# Danio rerio pgls – 6-phosphogluconolactonase

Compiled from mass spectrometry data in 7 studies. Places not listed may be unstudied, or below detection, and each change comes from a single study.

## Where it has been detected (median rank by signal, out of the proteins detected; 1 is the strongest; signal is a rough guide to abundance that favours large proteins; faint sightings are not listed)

• PAC2 cells  #1300 of 6400 (1 study)
• sperm  #1300 of 4700 (1 study)
• testis  #650 of 1100 (1 study)
• liver  #1700 of 5200 (1 study)
• eye  #1200 of 2700 (1 study)
• larval trunk  #3100 of 6800 (1 study)
• ventricle  #2700 of 5000 (1 study)
• atrium  #3400 of 5300 (1 study)

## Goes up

• day 14 (stationary phase) vs day 8 (exponential phase) [zebrafish PAC2 embryonic cell line cultured cells]: 1.5-fold (n=4)
• day 28 (late stationary phase) vs day 4 (early exponential phase) [zebrafish PAC2 embryonic cell line cultured cells]: 1.6-fold (n=3)
• day 18 (early stationary phase) vs day 7 (mid-exponential phase) [zebrafish PAC2 embryonic cell line cultured cells]: 1.7-fold (n=3)